## Trypanosoma cruzi C4B63_56g59 Leucine-rich repeat protein (LRRP) [A0A2V2UZH9]

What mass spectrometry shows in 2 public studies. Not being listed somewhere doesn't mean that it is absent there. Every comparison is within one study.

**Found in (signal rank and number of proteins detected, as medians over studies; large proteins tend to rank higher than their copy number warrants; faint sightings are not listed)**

- trypomastigotes — rank 910 of 2300 (1 study)
- cultured cells — rank 1600 of 3200 (1 study)

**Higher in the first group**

- Trypanosoma cruzi Sylvio X10 metacyclic trypomastigotes purified from culture vs Trypanosoma cruzi Sylvio X10 epimastigotes from axenic culture | metacyclic trypomastigotes vs epimastigotes | 7.2x (n=4)
- Trypanosoma cruzi Sylvio X10 cell culture-derived trypomastigotes from infected H9-C2 cardiomyocyte cultures vs Trypanosoma cruzi Sylvio X10 epimastigotes from axenic culture | cell-derived trypomastigotes vs epimastigotes | 4.3x (n=4)